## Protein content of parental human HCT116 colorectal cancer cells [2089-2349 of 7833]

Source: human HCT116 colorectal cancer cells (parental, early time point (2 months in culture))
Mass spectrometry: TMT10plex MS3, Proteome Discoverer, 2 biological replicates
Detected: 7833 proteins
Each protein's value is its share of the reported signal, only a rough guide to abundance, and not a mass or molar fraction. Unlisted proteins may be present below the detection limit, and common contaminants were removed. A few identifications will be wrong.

RING finger protein 214 (RNF214) — 0.013%
Protein MIX23 (MIX23) — 0.012%
Neurochondrin (NCDN) — 0.012%
DNA-directed RNA polymerases I, II, and III subunit RPABC3 (POLR2H) — 0.012%
Splicing factor 3B subunit 6 (SF3B6) — 0.012%
Proline-, glutamic acid- and leucine-rich protein 1 (PELP1) — 0.012%
Protein OS-9 (OS9) — 0.012%
TRPM8 channel-associated factor 1 (TCAF1) — 0.012%
Delta(3,5)-Delta(2,4)-dienoyl-CoA isomerase, mitochondrial (ECH1) — 0.012%
Cathepsin B (CTSB) — 0.012%
Histone-lysine N-methyltransferase EHMT1 (EHMT1) — 0.012%
CCR4-NOT transcription complex subunit 10 (CNOT10) — 0.012%
FYVE and coiled-coil domain-containing protein 1 (FYCO1) — 0.012%
DNA-directed RNA polymerase III subunit RPC1 (POLR3A) — 0.012%
Nuclear factor 1 C-type (NFIC) — 0.012%
DNA-directed RNA polymerases I and III subunit RPAC1 (POLR1C) — 0.012%
Zinc finger CCHC domain-containing protein 8 (ZCCHC8) — 0.012%
Cingulin (CGN) — 0.012%
Parathymosin (PTMS) — 0.012%
Ras-related protein Rab-1B (RAB1B) — 0.012%
Transmembrane protein 43 (TMEM43) — 0.012%
HAUS augmin-like complex subunit 6 (HAUS6) — 0.012%
THO complex subunit 1 (THOC1) — 0.012%
Golgi-resident adenosine 3',5'-bisphosphate 3'-phosphatase (BPNT2) — 0.012%
Fermitin family homolog 1 (FERMT1) — 0.012%
WD repeat-containing protein 46 (WDR46) — 0.012%
Isovaleryl-CoA dehydrogenase, mitochondrial (IVD) — 0.012%
Golgi resident protein GCP60 (ACBD3) — 0.012%
Chromobox protein homolog 8 (CBX8) — 0.012%
Serine/arginine-rich splicing factor 4 (SRSF4) — 0.012%
Rho GTPase-activating protein 1 (ARHGAP1) — 0.012%
Trinucleotide repeat-containing gene 6B protein (TNRC6B) — 0.012%
Pyridoxal phosphate homeostasis protein (PLPBP) — 0.012%
Transmembrane emp24 domain-containing protein 7 (TMED7) — 0.012%
Angio-associated migratory cell protein (AAMP) — 0.012%
Zinc finger protein 280C (ZNF280C) — 0.012%
Lysosomal acid glucosylceramidase (GBA1) — 0.012%
SWI/SNF-related matrix-associated actin-dependent regulator of chromatin subfamily A member 1 (SMARCA1) — 0.012%
DBIRD complex subunit ZNF326 (ZNF326) — 0.012%
Protein HTATIP2 (HTATIP2) — 0.012%
Putative E3 ubiquitin-protein ligase UBR7 (UBR7) — 0.012%
H/ACA ribonucleoprotein complex subunit 2 (NHP2) — 0.012%
Protein 4.1 (EPB41) — 0.012%
N-acetylgalactosaminyltransferase 7 (GALNT7) — 0.012%
Ran-binding protein 3 (RANBP3) — 0.012%
SH3 domain-binding protein 1 (SH3BP1) — 0.012%
SWI/SNF-related matrix-associated actin-dependent regulator of chromatin subfamily D member 2 (SMARCD2) — 0.012%
Translocon-associated protein subunit alpha (SSR1) — 0.012%
Disintegrin and metalloproteinase domain-containing protein 10 (ADAM10) — 0.012%
Protein LTV1 homolog (LTV1) — 0.012%
NEDD8-activating enzyme E1 regulatory subunit (NAE1) — 0.012%
Nuclear ubiquitous casein and cyclin-dependent kinase substrate 1 (NUCKS1) — 0.012%
Large ribosomal subunit protein mL40 (MRPL40) — 0.012%
ADP-ribosylation factor GTPase-activating protein 1 (ARFGAP1) — 0.012%
N-terminal Xaa-Pro-Lys N-methyltransferase 1 (NTMT1) — 0.012%
Transcription initiation factor IIE subunit beta (GTF2E2) — 0.012%
Rabankyrin-5 (ANKFY1) — 0.012%
Protein S100-A11 (S100A11) — 0.012%
Ubiquitin carboxyl-terminal hydrolase 3 (USP3) — 0.012%
NADH dehydrogenase [ubiquinone] 1 beta subcomplex subunit 11, mitochondrial (NDUFB11) — 0.012%
Mitochondrial ribonuclease P catalytic subunit (PRORP) — 0.012%
UMP-CMP kinase (CMPK1) — 0.012%
Oxysterol-binding protein-related protein 3 (OSBPL3) — 0.012%
Arf-GAP with coiled-coil, ANK repeat and PH domain-containing protein 2 (ACAP2) — 0.012%
Large ribosomal subunit protein eL43 (RPL37A) — 0.012%
Catechol O-methyltransferase (COMT) — 0.012%
Replication protein A 14 kDa subunit (RPA3) — 0.012%
Beta-2-microglobulin (B2M) — 0.012%
Replication factor C subunit 3 (RFC3) — 0.012%
Putative phospholipase B-like 2 (PLBD2) — 0.012%
Dihydropteridine reductase (QDPR) — 0.012%
Nuclear speckle splicing regulatory protein 1 (NSRP1) — 0.012%
Twinfilin-2 (TWF2) — 0.012%
Large ribosomal subunit protein uL30m (MRPL30) — 0.012%
Negative elongation factor C/D (NELFCD) — 0.012%
Interleukin-18 (IL18) — 0.012%
Mortality factor 4-like protein 1 (MORF4L1) — 0.012%
Splicing factor 3A subunit 2 (SF3A2) — 0.012%
Torsin-1A-interacting protein 2 (TOR1AIP2) — 0.012%
5'-3' exoribonuclease 1 (XRN1) — 0.012%
Protein transport protein Sec61 subunit beta (SEC61B) — 0.012%
High mobility group protein HMGI-C (HMGA2) — 0.012%
Serine/threonine-protein kinase TBK1 (TBK1) — 0.012%
Beta-adrenergic receptor kinase 1 (GRK2) — 0.012%
Pseudouridylate synthase TRUB1 (TRUB1) — 0.012%
Methyl-CpG-binding domain protein 3 (MBD3) — 0.012%
7SK snRNA methylphosphate capping enzyme (MEPCE) — 0.012%
RNA 3'-terminal phosphate cyclase (RTCA) — 0.012%
Striatin-3 (STRN3) — 0.012%
ATP-dependent RNA helicase DHX8 (DHX8) — 0.012%
Mitogen-activated protein kinase 14 (MAPK14) — 0.012%
E1A-binding protein p400 (EP400) — 0.012%
Very-long-chain (3R)-3-hydroxyacyl-CoA dehydratase 3 (HACD3) — 0.012%
Sperm-associated antigen 7 (SPAG7) — 0.012%
Ribosome-recycling factor, mitochondrial (MRRF) — 0.012%
7-dehydrocholesterol reductase (DHCR7) — 0.012%
Steroid receptor RNA activator 1 (SRA1) — 0.012%
UDP-N-acetylhexosamine pyrophosphorylase (UAP1) — 0.012%
Survival motor neuron protein (SMN1) — 0.012%
Liprin-alpha-1 (PPFIA1) — 0.012%
PHD finger-like domain-containing protein 5A (PHF5A) — 0.012%
Phosphatidylinositol 5-phosphate 4-kinase type-2 gamma (PIP4K2C) — 0.012%
Serine/threonine-protein phosphatase 2A 56 kDa regulatory subunit delta isoform (PPP2R5D) — 0.012%
Ras-related C3 botulinum toxin substrate 1 (RAC1) — 0.012%
Arginine/serine-rich protein PNISR (PNISR) — 0.012%
Arfaptin-1 (ARFIP1) — 0.012%
Aladin (AAAS) — 0.012%
GA-binding protein alpha chain (GABPA) — 0.012%
Transcription initiation factor IIB (GTF2B) — 0.012%
Transcription factor p65 (RELA) — 0.012%
Serine/threonine-protein kinase SMG1 (SMG1) — 0.012%
Nuclear pore complex protein Nup88 (NUP88) — 0.012%
Kinetochore-associated protein 1 (KNTC1) — 0.012%
Polycomb protein SUZ12 (SUZ12) — 0.012%
Membrane-associated progesterone receptor component 1 (PGRMC1) — 0.012%
Exocyst complex component 1 (EXOC1) — 0.012%
Serine/threonine-protein kinase 24 (STK24) — 0.012%
Serpin B9 (SERPINB9) — 0.012%
2-hydroxyacyl-CoA lyase 2 (ILVBL) — 0.012%
Anaphase-promoting complex subunit 1 (ANAPC1) — 0.012%
Developmentally-regulated GTP-binding protein 2 (DRG2) — 0.012%
MAX gene-associated protein (MGA) — 0.012%
Kinesin-like protein KIF20B (KIF20B) — 0.012%
Ribosomal protein eL22-like (RPL22L1) — 0.012%
Mothers against decapentaplegic homolog 4 (SMAD4) — 0.012%
Deoxyribonuclease TATDN1 (TATDN1) — 0.012%
Leydig cell tumor 10 kDa protein homolog (C19orf53) — 0.012%
General transcription factor 3C polypeptide 3 (GTF3C3) — 0.012%
Phosphorylated adapter RNA export protein (PHAX) — 0.012%
Serine/threonine-protein kinase OSR1 (OXSR1) — 0.012%
Protein NEDD1 (NEDD1) — 0.012%
Exosome complex component RRP43 (EXOSC8) — 0.012%
DNA primase large subunit (PRIM2) — 0.012%
Testis-expressed protein 264 (TEX264) — 0.012%
Protein disulfide-isomerase A5 (PDIA5) — 0.012%
Coatomer subunit gamma-2 (COPG2) — 0.012%
Tyrosine-protein kinase Fer (FER) — 0.012%
Dolichyl-diphosphooligosaccharide--protein glycosyltransferase subunit MAGT1 (MAGT1) — 0.012%
Serine/threonine-protein kinase RIO1 (RIOK1) — 0.011%
Charged multivesicular body protein 2a (CHMP2A) — 0.011%
Peptidyl-prolyl cis-trans isomerase-like 4 (PPIL4) — 0.011%
Sulfide:quinone oxidoreductase, mitochondrial (SQOR) — 0.011%
Partner of Y14 and mago (PYM1) — 0.011%
DNA replication complex GINS protein PSF3 (GINS3) — 0.011%
Proline-rich protein PRCC (PRCC) — 0.011%
Core-binding factor subunit beta (CBFB) — 0.011%
DDB1- and CUL4-associated factor 7 (DCAF7) — 0.011%
GDP-L-fucose synthase (GFUS) — 0.011%
Probable tRNA(His) guanylyltransferase (THG1L) — 0.011%
ADP-ribosylation factor 1 (ARF1) — 0.011%
Aflatoxin B1 aldehyde reductase member 2 (AKR7A2) — 0.011%
Histone deacetylase 2 (HDAC2) — 0.011%
Malonate--CoA ligase ACSF3, mitochondrial (ACSF3) — 0.011%
Syntaxin-binding protein 4 (STXBP4) — 0.011%
Ubiquitin-conjugating enzyme E2 C (UBE2C) — 0.011%
Signal peptidase complex subunit 2 (SPCS2) — 0.011%
UBX domain-containing protein 4 (UBXN4) — 0.011%
Ribosome biogenesis protein NSA2 homolog (NSA2) — 0.011%
Zinc finger protein ubi-d4 (DPF2) — 0.011%
Isocitrate dehydrogenase [NADP], mitochondrial (IDH2) — 0.011%
PHD finger protein 6 (PHF6) — 0.011%
Importin subunit alpha-7 (KPNA6) — 0.011%
Lanosterol synthase (LSS) — 0.011%
Survival of motor neuron-related-splicing factor 30 (SMNDC1) — 0.011%
DNA-directed RNA polymerase II subunit RPB3 (POLR2C) — 0.011%
SAP30-binding protein (SAP30BP) — 0.011%
Mitochondrial potassium channel (CCDC51) — 0.011%
Rho-related GTP-binding protein RhoG (RHOG) — 0.011%
Adenine phosphoribosyltransferase (APRT) — 0.011%
Kinesin-like protein KIF1C (KIF1C) — 0.011%
Cytochrome c oxidase subunit 6B1 (COX6B1) — 0.011%
Pyruvate dehydrogenase protein X component, mitochondrial (PDHX) — 0.011%
Hepatocyte growth factor receptor (MET) — 0.011%
Alpha-endosulfine (ENSA) — 0.011%
Splicing factor 3B subunit 5 (SF3B5) — 0.011%
Serine/threonine-protein phosphatase 4 regulatory subunit 1 (PPP4R1) — 0.011%
Putative hydrolase DDAH2 (DDAH2) — 0.011%
Fragile X messenger ribonucleoprotein 1 (FMR1) — 0.011%
Acireductone dioxygenase (ADI1) — 0.011%
Transmembrane protein 209 (TMEM209) — 0.011%
G2/mitotic-specific cyclin-B1 (CCNB1) — 0.011%
Ubiquitin thioesterase OTUB1 (OTUB1) — 0.011%
Protein PML (PML) — 0.011%
Guanine nucleotide-binding protein G(s) subunit alpha isoforms XLas (GNAS) — 0.011%
Glycerol-3-phosphate dehydrogenase 1-like protein (GPD1L) — 0.011%
Cell division cycle protein 16 homolog (CDC16) — 0.011%
THO complex subunit 3 (THOC3) — 0.011%
Glutamate-rich WD repeat-containing protein 1 (GRWD1) — 0.011%
Phosphatidylinositol transfer protein alpha isoform (PITPNA) — 0.011%
Gamma-glutamyl hydrolase (GGH) — 0.011%
Actin-related protein 8 (ACTR8) — 0.011%
Glutathione S-transferase kappa 1 (GSTK1) — 0.011%
Serine/threonine-protein phosphatase 4 regulatory subunit 3A (PPP4R3A) — 0.011%
Pogo transposable element with ZNF domain (POGZ) — 0.011%
FH1/FH2 domain-containing protein 1 (FHOD1) — 0.011%
Peptidyl-prolyl cis-trans isomerase NIMA-interacting 1 (PIN1) — 0.011%
TBC1 domain family member 9B (TBC1D9B) — 0.011%
Phosphatidylinositol-binding clathrin assembly protein (PICALM) — 0.011%
Peptidyl-prolyl cis-trans isomerase G (PPIG) — 0.011%
Secernin-1 (SCRN1) — 0.011%
SUMO-conjugating enzyme UBC9 (UBE2I) — 0.011%
Immunoglobulin-binding protein 1 (IGBP1) — 0.011%
Serine/arginine-rich splicing factor 5 (SRSF5) — 0.011%
Ras-related protein Rab-13 (RAB13) — 0.011%
Mediator of RNA polymerase II transcription subunit 16 (MED16) — 0.011%
DNA-directed RNA polymerase III subunit RPC2 (POLR3B) — 0.011%
ATP-dependent RNA helicase DDX55 (DDX55) — 0.011%
Inverted formin-2 (INF2) — 0.011%
Occludin (OCLN) — 0.011%
TELO2-interacting protein 1 homolog (TTI1) — 0.011%
Pseudouridylate synthase RPUSD2 (RPUSD2) — 0.011%
Actin-binding LIM protein 1 (ABLIM1) — 0.011%
DnaJ homolog subfamily B member 14 (DNAJB14) — 0.011%
RNA-binding protein 5 (RBM5) — 0.011%
Zinc finger protein 512 (ZNF512) — 0.011%
MYND-type zinc finger-containing chromatin reader ZMYND8 (ZMYND8) — 0.011%
Periphilin-1 (PPHLN1) — 0.011%
Transmembrane 9 superfamily member 3 (TM9SF3) — 0.011%
MYG1 exonuclease (MYG1) — 0.011%
Ubiquitin-fold modifier-conjugating enzyme 1 (UFC1) — 0.011%
Actin-related protein 2/3 complex subunit 5 (ARPC5) — 0.011%
NmrA-like family domain-containing protein 1 (NMRAL1) — 0.011%
Ribose-phosphate pyrophosphokinase 1 (PRPS1) — 0.011%
5'-nucleotidase (NT5E) — 0.011%
Thioredoxin domain-containing protein 17 (TXNDC17) — 0.011%
Calcium-binding and coiled-coil domain-containing protein 2 (CALCOCO2) — 0.011%
Microfibrillar-associated protein 1 (MFAP1) — 0.011%
Signal peptidase complex catalytic subunit SEC11A (SEC11A) — 0.011%
DNA-directed RNA polymerase I subunit RPA34 (POLR1G) — 0.011%
Epidermal growth factor receptor substrate 15 (EPS15) — 0.011%
Tyrosine-protein kinase Lyn (LYN) — 0.011%
Low molecular weight phosphotyrosine protein phosphatase (ACP1) — 0.011%
Nuclear receptor coactivator 5 (NCOA5) — 0.011%
Ribosomal biogenesis factor (RBIS) — 0.011%
ATP-binding cassette sub-family C member 4 (ABCC4) — 0.011%
Chloride intracellular channel protein 4 (CLIC4) — 0.011%
YTH domain-containing protein 1 (YTHDC1) — 0.011%
Cyclin-dependent kinase 7 (CDK7) — 0.011%
Pre-mRNA-splicing factor ISY1 homolog (ISY1) — 0.011%
Small ribosomal subunit protein eS27 (RPS27) — 0.011%
E3 ubiquitin-protein ligase ZNF598 (ZNF598) — 0.011%
TIP41-like protein (TIPRL) — 0.011%
RAD50-interacting protein 1 (RINT1) — 0.011%
STAM-binding protein (STAMBP) — 0.011%
Protein arginine N-methyltransferase 3 (PRMT3) — 0.011%
Ubiquitin conjugation factor E4 B (UBE4B) — 0.011%
Adapter molecule crk (CRK) — 0.011%
Proteasome maturation protein (POMP) — 0.011%
E3 ubiquitin-protein ligase RNF213 (RNF213) — 0.011%
NF-kappa-B essential modulator (IKBKG) — 0.011%
Methylthioribulose-1-phosphate dehydratase (APIP) — 0.011%
Trans-Golgi network integral membrane protein 2 (TGOLN2) — 0.011%
mRNA-decapping enzyme 1A (DCP1A) — 0.011%
Iron-sulfur cluster assembly enzyme ISCU (ISCU) — 0.011%
NADH dehydrogenase [ubiquinone] 1 beta subcomplex subunit 5, mitochondrial (NDUFB5) — 0.011%
Nuclear receptor corepressor 2 (NCOR2) — 0.011%
Importin-8 (IPO8) — 0.011%
Sorting and assembly machinery component 50 homolog (SAMM50) — 0.011%
Thioredoxin-related transmembrane protein 2 (TMX2) — 0.011%
Phosphatidylinositol 3-kinase catalytic subunit type 3 (PIK3C3) — 0.011%
Regulation of nuclear pre-mRNA domain-containing protein 1A (RPRD1A) — 0.011%